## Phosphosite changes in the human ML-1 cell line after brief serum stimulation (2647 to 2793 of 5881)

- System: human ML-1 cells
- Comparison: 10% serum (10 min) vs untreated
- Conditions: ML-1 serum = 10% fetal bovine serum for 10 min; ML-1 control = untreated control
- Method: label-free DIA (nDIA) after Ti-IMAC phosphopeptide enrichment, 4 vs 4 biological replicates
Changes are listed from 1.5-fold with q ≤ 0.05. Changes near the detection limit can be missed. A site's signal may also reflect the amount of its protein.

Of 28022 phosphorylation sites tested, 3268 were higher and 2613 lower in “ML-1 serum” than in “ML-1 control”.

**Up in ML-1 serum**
{"Gene": "ARAF", "Residue": "T181", "Accession": "P10398", "Protein name": "Serine/threonine-protein kinase A-Raf", "Fold change": "3.9x", "Consistent replicates": "4/4"}
{"Gene": "RHBDF1", "Residue": "T85", "Accession": "Q96CC6", "Protein name": "Inactive rhomboid protein 1", "Fold change": "3.9x", "Consistent replicates": "4/4"}
{"Gene": "LIAT1", "Residue": "T439", "Accession": "Q6ZQX7", "Protein name": "Protein LIAT1", "Fold change": "3.9x", "Consistent replicates": "4/4"}
{"Gene": "TMX1", "Residue": "S226", "Accession": "Q9H3N1", "Protein name": "Thioredoxin-related transmembrane protein 1", "Fold change": "3.9x", "Consistent replicates": "4/4"}
{"Gene": "DGCR2", "Residue": "S381", "Accession": "P98153", "Protein name": "Integral membrane protein DGCR2/IDD", "Fold change": "3.9x", "Consistent replicates": "4/4"}
{"Gene": "ELK3", "Residue": "S270", "Accession": "P41970", "Protein name": "ETS domain-containing protein Elk-3", "Fold change": "3.9x", "Consistent replicates": "4/4"}
{"Gene": "FTO", "Residue": "S173", "Accession": "Q9C0B1", "Protein name": "Alpha-ketoglutarate-dependent dioxygenase FTO", "Fold change": "3.9x", "Consistent replicates": "4/4"}
{"Gene": "CNK3/IPCEF1", "Residue": "S492", "Accession": "G9CGD6", "Protein name": "CNK3/IPCEF1 fusion protein", "Fold change": "3.9x", "Consistent replicates": "4/4"}
{"Gene": "AHNAK", "Residue": "T4100", "Accession": "Q09666", "Protein name": "Neuroblast differentiation-associated protein AHNAK", "Fold change": "3.9x", "Consistent replicates": "4/4"}
{"Gene": "CAMSAP1", "Residue": "S629", "Accession": "Q5T5Y3", "Protein name": "Calmodulin-regulated spectrin-associated protein 1", "Fold change": "3.9x", "Consistent replicates": "4/4"}
{"Gene": "ZDHHC5", "Residue": "T279", "Accession": "Q9C0B5", "Protein name": "Palmitoyltransferase ZDHHC5", "Fold change": "3.9x", "Consistent replicates": "4/4"}
{"Gene": "AKAP13", "Residue": "S441", "Accession": "Q12802", "Protein name": "A-kinase anchor protein 13", "Fold change": "3.9x", "Consistent replicates": "4/4"}
{"Gene": "AHNAK", "Residue": "S3509", "Accession": "Q09666", "Protein name": "Neuroblast differentiation-associated protein AHNAK", "Fold change": "3.9x", "Consistent replicates": "4/4"}
{"Gene": "SOWAHC", "Residue": "T479", "Accession": "Q53LP3", "Protein name": "Ankyrin repeat domain-containing protein SOWAHC", "Fold change": "3.9x", "Consistent replicates": "4/4"}
{"Gene": "RPS6KA1", "Residue": "S732", "Accession": "Q15418", "Protein name": "Ribosomal protein S6 kinase alpha-1", "Fold change": "3.8x", "Consistent replicates": "4/4"}
{"Gene": "KLF13", "Residue": "S268", "Accession": "Q9Y2Y9", "Protein name": "Krueppel-like factor 13", "Fold change": "3.8x", "Consistent replicates": "4/4"}
{"Gene": "CCAR2", "Residue": "S124", "Accession": "Q8N163", "Protein name": "Cell cycle and apoptosis regulator protein 2", "Fold change": "3.8x", "Consistent replicates": "4/4"}
{"Gene": "PTPN11", "Residue": "Y580", "Accession": "Q06124", "Protein name": "Tyrosine-protein phosphatase non-receptor type 11", "Fold change": "3.8x", "Consistent replicates": "4/4"}
{"Gene": "C2CD5", "Residue": "T285", "Accession": "Q86YS7", "Protein name": "C2 domain-containing protein 5", "Fold change": "3.8x", "Consistent replicates": "4/4"}
{"Gene": "SENP1", "Residue": "S132", "Accession": "Q9P0U3", "Protein name": "Sentrin-specific protease 1", "Fold change": "3.8x", "Consistent replicates": "4/4"}
{"Gene": "YTHDF1", "Residue": "S252", "Accession": "Q9BYJ9", "Protein name": "YTH domain-containing family protein 1", "Fold change": "3.8x", "Consistent replicates": "4/4"}
{"Gene": "ARID2", "Residue": "S635", "Accession": "Q68CP9", "Protein name": "AT-rich interactive domain-containing protein 2", "Fold change": "3.8x", "Consistent replicates": "4/4"}
{"Gene": "PLEKHM1", "Residue": "S482", "Accession": "Q9Y4G2", "Protein name": "Pleckstrin homology domain-containing family M member 1", "Fold change": "3.8x", "Consistent replicates": "4/4"}
{"Gene": "LIFR", "Residue": "S1044", "Accession": "P42702", "Protein name": "Leukemia inhibitory factor receptor", "Fold change": "3.8x", "Consistent replicates": "4/4"}
{"Gene": "GSE1", "Residue": "S572", "Accession": "Q14687", "Protein name": "Genetic suppressor element 1", "Fold change": "3.8x", "Consistent replicates": "4/4"}
{"Gene": "ARFIP1", "Residue": "S132", "Accession": "P53367", "Protein name": "Arfaptin-1", "Fold change": "3.8x", "Consistent replicates": "4/4"}
{"Gene": "PDE3A", "Residue": "S570", "Accession": "Q14432", "Protein name": "cGMP-inhibited 3',5'-cyclic phosphodiesterase 3A", "Fold change": "3.8x", "Consistent replicates": "4/4"}
{"Gene": "TLK1", "Residue": "S357", "Accession": "Q9UKI8", "Protein name": "Serine/threonine-protein kinase tousled-like 1", "Fold change": "3.8x", "Consistent replicates": "4/4"}
{"Gene": "YEATS2", "Residue": "T478", "Accession": "Q9ULM3", "Protein name": "YEATS domain-containing protein 2", "Fold change": "3.8x", "Consistent replicates": "4/4"}
{"Gene": "MYO9A", "Residue": "S812", "Accession": "B2RTY4", "Protein name": "Unconventional myosin-IXa", "Fold change": "3.8x", "Consistent replicates": "4/4"}
{"Gene": "ARMCX2", "Residue": "T225", "Accession": "Q7L311", "Protein name": "Armadillo repeat-containing X-linked protein 2", "Fold change": "3.8x", "Consistent replicates": "4/4"}
{"Gene": "S100A11", "Residue": "S41", "Accession": "P31949", "Protein name": "Protein S100-A11", "Fold change": "3.8x", "Consistent replicates": "4/4"}
{"Gene": "TMPO", "Residue": "S354", "Accession": "P42166", "Protein name": "Lamina-associated polypeptide 2, isoform alpha", "Fold change": "3.8x", "Consistent replicates": "4/4"}
{"Gene": "PHACTR2", "Residue": "S560", "Accession": "O75167", "Protein name": "Phosphatase and actin regulator 2", "Fold change": "3.8x", "Consistent replicates": "4/4"}
{"Gene": "NEBL", "Residue": "T813", "Accession": "O76041", "Protein name": "Nebulette", "Fold change": "3.8x", "Consistent replicates": "4/4"}
{"Gene": "ZFYVE16", "Residue": "S939", "Accession": "Q7Z3T8", "Protein name": "Zinc finger FYVE domain-containing protein 16", "Fold change": "3.8x", "Consistent replicates": "4/4"}
{"Gene": "AUP1", "Residue": "S288", "Accession": "Q9Y679", "Protein name": "Lipid droplet-regulating VLDL assembly factor AUP1", "Fold change": "3.8x", "Consistent replicates": "4/4"}
{"Gene": "MVB12B", "Residue": "S224", "Accession": "Q9H7P6", "Protein name": "Multivesicular body subunit 12B", "Fold change": "3.8x", "Consistent replicates": "4/4"}
{"Gene": "OSBPL10", "Residue": "S322", "Accession": "Q9BXB5", "Protein name": "Oxysterol-binding protein-related protein 10", "Fold change": "3.8x", "Consistent replicates": "4/4"}
{"Gene": "ETV5", "Residue": "S223", "Accession": "P41161", "Protein name": "ETS translocation variant 5", "Fold change": "3.8x", "Consistent replicates": "4/4"}
{"Gene": "AP3D1", "Residue": "S658", "Accession": "O14617", "Protein name": "AP-3 complex subunit delta-1", "Fold change": "3.8x", "Consistent replicates": "4/4"}
{"Gene": "ACIN1", "Residue": "S132", "Accession": "Q9UKV3", "Protein name": "Apoptotic chromatin condensation inducer in the nucleus", "Fold change": "3.8x", "Consistent replicates": "4/4"}
{"Gene": "KDM2B", "Residue": "S832", "Accession": "Q8NHM5", "Protein name": "Lysine-specific demethylase 2B", "Fold change": "3.8x", "Consistent replicates": "4/4"}
{"Gene": "PUF60", "Residue": "T314", "Accession": "Q9UHX1", "Protein name": "Poly(U)-binding-splicing factor PUF60", "Fold change": "3.7x", "Consistent replicates": "4/4"}
{"Gene": "TBC1D9B", "Residue": "S1238", "Accession": "Q66K14", "Protein name": "TBC1 domain family member 9B", "Fold change": "3.7x", "Consistent replicates": "4/4"}
{"Gene": "FIP1L1", "Residue": "S336", "Accession": "Q6UN15", "Protein name": "Pre-mRNA 3'-end-processing factor FIP1", "Fold change": "3.7x", "Consistent replicates": "4/4"}
{"Gene": "NAP1L4", "Residue": "Y55", "Accession": "Q99733", "Protein name": "Nucleosome assembly protein 1-like 4", "Fold change": "3.7x", "Consistent replicates": "4/4"}
{"Gene": "ZNF446", "Residue": "T308", "Accession": "Q9NWS9", "Protein name": "Zinc finger protein 446", "Fold change": "3.7x", "Consistent replicates": "4/4"}
{"Gene": "DOCK10", "Residue": "S1295", "Accession": "Q96BY6", "Protein name": "Dedicator of cytokinesis protein 10", "Fold change": "3.7x", "Consistent replicates": "4/4"}
{"Gene": "PNPLA6", "Residue": "S420", "Accession": "Q8IY17", "Protein name": "Patatin-like phospholipase domain-containing protein 6", "Fold change": "3.7x", "Consistent replicates": "4/4"}
{"Gene": "SHROOM3", "Residue": "S987", "Accession": "Q8TF72", "Protein name": "Protein Shroom3", "Fold change": "3.7x", "Consistent replicates": "4/4"}
{"Gene": "FASN", "Residue": "S831", "Accession": "P49327", "Protein name": "Fatty acid synthase", "Fold change": "3.7x", "Consistent replicates": "4/4"}
{"Gene": "EPS15L1", "Residue": "S672", "Accession": "Q9UBC2", "Protein name": "Epidermal growth factor receptor substrate 15-like 1", "Fold change": "3.7x", "Consistent replicates": "4/4"}
{"Gene": "FBXW5", "Residue": "S563", "Accession": "Q969U6", "Protein name": "F-box/WD repeat-containing protein 5", "Fold change": "3.7x", "Consistent replicates": "4/4"}
{"Gene": "AHCTF1", "Residue": "S2063", "Accession": "Q8WYP5", "Protein name": "Protein ELYS", "Fold change": "3.7x", "Consistent replicates": "4/4"}
{"Gene": "JADE3", "Residue": "Y733", "Accession": "Q92613", "Protein name": "Protein Jade-3", "Fold change": "3.7x", "Consistent replicates": "4/4"}
{"Gene": "MARK1", "Residue": "S556", "Accession": "Q9P0L2", "Protein name": "Serine/threonine-protein kinase MARK1", "Fold change": "3.7x", "Consistent replicates": "4/4"}
{"Gene": "CEP112", "Residue": "S151", "Accession": "Q8N8E3", "Protein name": "Centrosomal protein of 112 kDa", "Fold change": "3.7x", "Consistent replicates": "4/4"}
{"Gene": "EIF5", "Residue": "S8", "Accession": "P55010", "Protein name": "Eukaryotic translation initiation factor 5", "Fold change": "3.7x", "Consistent replicates": "4/4"}
{"Gene": "NELFA", "Residue": "T297", "Accession": "Q9H3P2", "Protein name": "Negative elongation factor A", "Fold change": "3.7x", "Consistent replicates": "4/4"}
{"Gene": "MINDY1", "Residue": "S103", "Accession": "Q8N5J2", "Protein name": "Ubiquitin carboxyl-terminal hydrolase MINDY-1", "Fold change": "3.7x", "Consistent replicates": "4/4"}
{"Gene": "SAMD4A", "Residue": "S254", "Accession": "Q9UPU9", "Protein name": "Protein Smaug homolog 1", "Fold change": "3.7x", "Consistent replicates": "4/4"}
{"Gene": "RAPH1", "Residue": "S856", "Accession": "Q70E73", "Protein name": "Ras-associated and pleckstrin homology domains-containing protein 1", "Fold change": "3.7x", "Consistent replicates": "4/4"}
{"Gene": "TRIM25", "Residue": "T91", "Accession": "Q14258", "Protein name": "E3 ubiquitin/ISG15 ligase TRIM25", "Fold change": "3.7x", "Consistent replicates": "4/4"}
{"Gene": "DEPTOR", "Residue": "S260", "Accession": "Q8TB45", "Protein name": "DEP domain-containing mTOR-interacting protein", "Fold change": "3.7x", "Consistent replicates": "4/4"}
{"Gene": "AATF", "Residue": "S155", "Accession": "Q9NY61", "Protein name": "Protein AATF", "Fold change": "3.7x", "Consistent replicates": "4/4"}
{"Gene": "RAPH1", "Residue": "T805", "Accession": "Q70E73", "Protein name": "Ras-associated and pleckstrin homology domains-containing protein 1", "Fold change": "3.7x", "Consistent replicates": "4/4"}
{"Gene": "PARD3", "Residue": "S962", "Accession": "Q8TEW0", "Protein name": "Partitioning defective 3 homolog", "Fold change": "3.7x", "Consistent replicates": "4/4"}
{"Gene": "RAPH1", "Residue": "S853", "Accession": "Q70E73", "Protein name": "Ras-associated and pleckstrin homology domains-containing protein 1", "Fold change": "3.7x", "Consistent replicates": "4/4"}
{"Gene": "DDX17", "Residue": "S571", "Accession": "Q92841", "Protein name": "Probable ATP-dependent RNA helicase DDX17", "Fold change": "3.7x", "Consistent replicates": "4/4"}
{"Gene": "PRKD2", "Residue": "S375", "Accession": "Q9BZL6", "Protein name": "Serine/threonine-protein kinase D2", "Fold change": "3.7x", "Consistent replicates": "4/4"}
{"Gene": "NUP93", "Residue": "S80", "Accession": "Q8N1F7", "Protein name": "Nuclear pore complex protein Nup93", "Fold change": "3.7x", "Consistent replicates": "4/4"}
{"Gene": "HECTD4", "Residue": "S1075", "Accession": "Q9Y4D8", "Protein name": "Probable E3 ubiquitin-protein ligase HECTD4", "Fold change": "3.7x", "Consistent replicates": "4/4"}
{"Gene": "TANK", "Residue": "S257", "Accession": "Q92844", "Protein name": "TRAF family member-associated NF-kappa-B activator", "Fold change": "3.6x", "Consistent replicates": "4/4"}

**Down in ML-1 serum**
{"Gene name": "MAST3", "Site": "S1215", "Accession": "O60307", "Name": "Microtubule-associated serine/threonine-protein kinase 3", "Fold change": "3x", "Consistent replicates": "4/4"}
{"Gene name": "MAML1", "Site": "S303", "Accession": "Q92585", "Name": "Mastermind-like protein 1", "Fold change": "3x", "Consistent replicates": "4/4"}
{"Gene name": "CLTC", "Site": "S469", "Accession": "Q00610", "Name": "Clathrin heavy chain 1", "Fold change": "3x", "Consistent replicates": "4/4"}
{"Gene name": "LRCH4", "Site": "S281", "Accession": "O75427", "Name": "Leucine-rich repeat and calponin homology domain-containing protein 4", "Fold change": "3x", "Consistent replicates": "4/4"}
{"Gene name": "AHNAK2", "Site": "S2336", "Accession": "Q8IVF2", "Name": "Protein AHNAK2", "Fold change": "3x", "Consistent replicates": "4/4"}
{"Gene name": "CDC42EP4", "Site": "S322", "Accession": "Q9H3Q1", "Name": "Cdc42 effector protein 4", "Fold change": "3x", "Consistent replicates": "4/4"}
{"Gene name": "RARG", "Site": "S36", "Accession": "P13631", "Name": "Retinoic acid receptor gamma", "Fold change": "3x", "Consistent replicates": "4/4"}
{"Gene name": "SLC30A1", "Site": "T449", "Accession": "Q9Y6M5", "Name": "Proton-coupled zinc antiporter SLC30A1", "Fold change": "3x", "Consistent replicates": "4/4"}
{"Gene name": "MAP3K1", "Site": "S1018", "Accession": "Q13233", "Name": "Mitogen-activated protein kinase kinase kinase 1", "Fold change": "3x", "Consistent replicates": "4/4"}
{"Gene name": "RAB12", "Site": "S220", "Accession": "Q6IQ22", "Name": "Ras-related protein Rab-12", "Fold change": "2.9x", "Consistent replicates": "4/4"}
{"Gene name": "SHROOM3", "Site": "S1221", "Accession": "Q8TF72", "Name": "Protein Shroom3", "Fold change": "2.9x", "Consistent replicates": "4/4"}
{"Gene name": "SAMD11", "Site": "S659", "Accession": "Q96NU1", "Name": "Sterile alpha motif domain-containing protein 11", "Fold change": "2.9x", "Consistent replicates": "4/4"}
{"Gene name": "SYMPK", "Site": "S501", "Accession": "Q92797", "Name": "Symplekin", "Fold change": "2.9x", "Consistent replicates": "4/4"}
{"Gene name": "DAGLA", "Site": "S732", "Accession": "Q9Y4D2", "Name": "Diacylglycerol lipase-alpha", "Fold change": "2.9x", "Consistent replicates": "4/4"}
{"Gene name": "PITPNC1", "Site": "S274", "Accession": "Q9UKF7", "Name": "Cytoplasmic phosphatidylinositol transfer protein 1", "Fold change": "2.9x", "Consistent replicates": "4/4"}
{"Gene name": "TCOF1", "Site": "S1227", "Accession": "Q13428", "Name": "Treacle protein", "Fold change": "2.9x", "Consistent replicates": "4/4"}
{"Gene name": "SCRIB", "Site": "S1226", "Accession": "Q14160", "Name": "Protein scribble homolog", "Fold change": "2.9x", "Consistent replicates": "4/4"}
{"Gene name": "PRRC2A", "Site": "S1511", "Accession": "P48634", "Name": "Protein PRRC2A", "Fold change": "2.9x", "Consistent replicates": "4/4"}
{"Gene name": "DNM3", "Site": "T353", "Accession": "Q9UQ16", "Name": "Dynamin-3", "Fold change": "2.9x", "Consistent replicates": "4/4"}
{"Gene name": "ELFN2", "Site": "S644", "Accession": "Q5R3F8", "Name": "Protein phosphatase 1 regulatory subunit 29", "Fold change": "2.9x", "Consistent replicates": "4/4"}
{"Gene name": "PAG1", "Site": "S229", "Accession": "Q9NWQ8", "Name": "Phosphoprotein associated with glycosphingolipid-enriched microdomains 1", "Fold change": "2.9x", "Consistent replicates": "4/4"}
{"Gene name": "BAHD1", "Site": "T588", "Accession": "Q8TBE0", "Name": "Bromo adjacent homology domain-containing 1 protein", "Fold change": "2.9x", "Consistent replicates": "4/4"}
{"Gene name": "TANC1", "Site": "S67", "Accession": "Q9C0D5", "Name": "Protein TANC1", "Fold change": "2.9x", "Consistent replicates": "4/4"}
{"Gene name": "CTNNAL1", "Site": "S374", "Accession": "Q9UBT7", "Name": "Alpha-catulin", "Fold change": "2.9x", "Consistent replicates": "4/4"}
{"Gene name": "FKBPL", "Site": "T3", "Accession": "Q9UIM3", "Name": "FK506-binding protein-like", "Fold change": "2.9x", "Consistent replicates": "4/4"}
{"Gene name": "UFD1", "Site": "S245", "Accession": "Q92890", "Name": "Ubiquitin recognition factor in ER-associated degradation protein 1", "Fold change": "2.9x", "Consistent replicates": "4/4"}
{"Gene name": "KCNH1", "Site": "S858", "Accession": "O95259", "Name": "Voltage-gated delayed rectifier potassium channel KCNH1", "Fold change": "2.9x", "Consistent replicates": "4/4"}
{"Gene name": "SAMD14", "Site": "S108", "Accession": "Q8IZD0", "Name": "Sterile alpha motif domain-containing protein 14", "Fold change": "2.9x", "Consistent replicates": "4/4"}
{"Gene name": "ACOT9", "Site": "S223", "Accession": "Q9Y305", "Name": "Acyl-coenzyme A thioesterase 9, mitochondrial", "Fold change": "2.9x", "Consistent replicates": "4/4"}
{"Gene name": "GPRIN1", "Site": "S104", "Accession": "Q7Z2K8", "Name": "G protein-regulated inducer of neurite outgrowth 1", "Fold change": "2.9x", "Consistent replicates": "4/4"}
{"Gene name": "MSX2", "Site": "S123", "Accession": "P35548", "Name": "Homeobox protein MSX-2", "Fold change": "2.9x", "Consistent replicates": "4/4"}
{"Gene name": "NFATC4", "Site": "T226", "Accession": "Q14934", "Name": "Nuclear factor of activated T-cells, cytoplasmic 4", "Fold change": "2.9x", "Consistent replicates": "4/4"}
{"Gene name": "BRSK2", "Site": "S520", "Accession": "Q8IWQ3", "Name": "Serine/threonine-protein kinase BRSK2", "Fold change": "2.9x", "Consistent replicates": "4/4"}
{"Gene name": "IQSEC2", "Site": "S474", "Accession": "Q5JU85", "Name": "IQ motif and SEC7 domain-containing protein 2", "Fold change": "2.9x", "Consistent replicates": "4/4"}
{"Gene name": "TANC1", "Site": "S243", "Accession": "Q9C0D5", "Name": "Protein TANC1", "Fold change": "2.9x", "Consistent replicates": "4/4"}
{"Gene name": "NAA30", "Site": "S89", "Accession": "Q147X3", "Name": "N-alpha-acetyltransferase 30", "Fold change": "2.9x", "Consistent replicates": "4/4"}
{"Gene name": "SMARCA4", "Site": "T3", "Accession": "P51532", "Name": "SWI/SNF-related matrix-associated actin-dependent regulator of chromatin subfamily A member 4", "Fold change": "2.9x", "Consistent replicates": "4/4"}
{"Gene name": "PALM", "Site": "T141", "Accession": "O75781", "Name": "Paralemmin-1", "Fold change": "2.9x", "Consistent replicates": "4/4"}
{"Gene name": "PALM", "Site": "T145", "Accession": "O75781", "Name": "Paralemmin-1", "Fold change": "2.9x", "Consistent replicates": "4/4"}
{"Gene name": "ADD2", "Site": "T711", "Accession": "P35612", "Name": "Beta-adducin", "Fold change": "2.9x", "Consistent replicates": "4/4"}
{"Gene name": "CIAPIN1", "Site": "S305", "Accession": "Q6FI81", "Name": "Anamorsin", "Fold change": "2.9x", "Consistent replicates": "4/4"}
{"Gene name": "EIF5A", "Site": "S75", "Accession": "P63241", "Name": "Eukaryotic translation initiation factor 5A-1", "Fold change": "2.9x", "Consistent replicates": "4/4"}
{"Gene name": "ERBB2", "Site": "S1054", "Accession": "P04626", "Name": "Receptor tyrosine-protein kinase erbB-2", "Fold change": "2.8x", "Consistent replicates": "4/4"}
{"Gene name": "TPD52L1", "Site": "S122", "Accession": "Q16890", "Name": "Tumor protein D53", "Fold change": "2.8x", "Consistent replicates": "4/4"}
{"Gene name": "MCOLN1", "Site": "S557", "Accession": "Q9GZU1", "Name": "Mucolipin-1", "Fold change": "2.8x", "Consistent replicates": "4/4"}
{"Gene name": "SH2B2", "Site": "S141", "Accession": "O14492", "Name": "SH2B adapter protein 2", "Fold change": "2.8x", "Consistent replicates": "4/4"}
{"Gene name": "DIS3", "Site": "S730", "Accession": "Q9Y2L1", "Name": "Exosome complex exonuclease RRP44", "Fold change": "2.8x", "Consistent replicates": "4/4"}
{"Gene name": "IL1RAP", "Site": "S557", "Accession": "Q9NPH3", "Name": "Interleukin-1 receptor accessory protein", "Fold change": "2.8x", "Consistent replicates": "4/4"}
{"Gene name": "SIPA1L1", "Site": "S162", "Accession": "O43166", "Name": "Signal-induced proliferation-associated 1-like protein 1", "Fold change": "2.8x", "Consistent replicates": "4/4"}
{"Gene name": "SHANK2", "Site": "S831", "Accession": "Q9UPX8", "Name": "SH3 and multiple ankyrin repeat domains protein 2", "Fold change": "2.8x", "Consistent replicates": "4/4"}
{"Gene name": "ANAPC1", "Site": "S51", "Accession": "Q9H1A4", "Name": "Anaphase-promoting complex subunit 1", "Fold change": "2.8x", "Consistent replicates": "4/4"}
{"Gene name": "TNS3", "Site": "S440", "Accession": "Q68CZ2", "Name": "Tensin-3", "Fold change": "2.8x", "Consistent replicates": "4/4"}
{"Gene name": "OSBPL8", "Site": "S314", "Accession": "Q9BZF1", "Name": "Oxysterol-binding protein-related protein 8", "Fold change": "2.8x", "Consistent replicates": "4/4"}
{"Gene name": "DNAJC1", "Site": "S381", "Accession": "Q96KC8", "Name": "DnaJ homolog subfamily C member 1", "Fold change": "2.8x", "Consistent replicates": "4/4"}
{"Gene name": "AHNAK2", "Site": "S1172", "Accession": "Q8IVF2", "Name": "Protein AHNAK2", "Fold change": "2.8x", "Consistent replicates": "4/4"}
{"Gene name": "NCKAP5", "Site": "Y437", "Accession": "O14513", "Name": "Nck-associated protein 5", "Fold change": "2.8x", "Consistent replicates": "4/4"}
{"Gene name": "TRAPPC14", "Site": "T541", "Accession": "Q8WVR3", "Name": "Trafficking protein particle complex subunit 14", "Fold change": "2.8x", "Consistent replicates": "4/4"}
{"Gene name": "PABIR2", "Site": "S245", "Accession": "Q7Z309", "Name": "PABIR family member 2", "Fold change": "2.8x", "Consistent replicates": "4/4"}
{"Gene name": "RGCC", "Site": "S91", "Accession": "Q9H4X1", "Name": "Regulator of cell cycle RGCC", "Fold change": "2.8x", "Consistent replicates": "4/4"}
{"Gene name": "SYNPO", "Site": "S525", "Accession": "Q8N3V7", "Name": "Synaptopodin", "Fold change": "2.8x", "Consistent replicates": "4/4"}
{"Gene name": "SMPD4", "Site": "S285", "Accession": "Q9NXE4", "Name": "Sphingomyelin phosphodiesterase 4", "Fold change": "2.8x", "Consistent replicates": "4/4"}
{"Gene name": "WTIP", "Site": "S171", "Accession": "A6NIX2", "Name": "Wilms tumor protein 1-interacting protein", "Fold change": "2.8x", "Consistent replicates": "4/4"}
{"Gene name": "TANC2", "Site": "S235", "Accession": "Q9HCD6", "Name": "Protein TANC2", "Fold change": "2.8x", "Consistent replicates": "4/4"}
{"Gene name": "NEK9", "Site": "T886", "Accession": "Q8TD19", "Name": "Serine/threonine-protein kinase Nek9", "Fold change": "2.8x", "Consistent replicates": "4/4"}
{"Gene name": "MITF", "Site": "S504", "Accession": "O75030", "Name": "Microphthalmia-associated transcription factor", "Fold change": "2.8x", "Consistent replicates": "4/4"}
{"Gene name": "PGBD3", "Site": "S86", "Accession": "Q8N328", "Name": "PiggyBac transposable element-derived protein 3", "Fold change": "2.8x", "Consistent replicates": "4/4"}
{"Gene name": "HIVEP3", "Site": "S1433", "Accession": "Q5T1R4", "Name": "Transcription factor HIVEP3", "Fold change": "2.8x", "Consistent replicates": "4/4"}
{"Gene name": "KCNN3", "Site": "S128", "Accession": "Q9UGI6", "Name": "Small conductance calcium-activated potassium channel protein 3", "Fold change": "2.8x", "Consistent replicates": "4/4"}
{"Gene name": "KCNJ2", "Site": "T347", "Accession": "P63252", "Name": "Inward rectifier potassium channel 2", "Fold change": "2.8x", "Consistent replicates": "4/4"}
{"Gene name": "RALGPS2", "Site": "S296", "Accession": "Q86X27", "Name": "Ras-specific guanine nucleotide-releasing factor RalGPS2", "Fold change": "2.8x", "Consistent replicates": "4/4"}
{"Gene name": "TFE3", "Site": "S560", "Accession": "P19532", "Name": "Transcription factor E3", "Fold change": "2.8x", "Consistent replicates": "4/4"}
{"Gene name": "STAU2", "Site": "S486", "Accession": "Q9NUL3", "Name": "Double-stranded RNA-binding protein Staufen homolog 2", "Fold change": "2.8x", "Consistent replicates": "4/4"}
{"Gene name": "LMOD1", "Site": "S520", "Accession": "P29536", "Name": "Leiomodin-1", "Fold change": "2.8x", "Consistent replicates": "4/4"}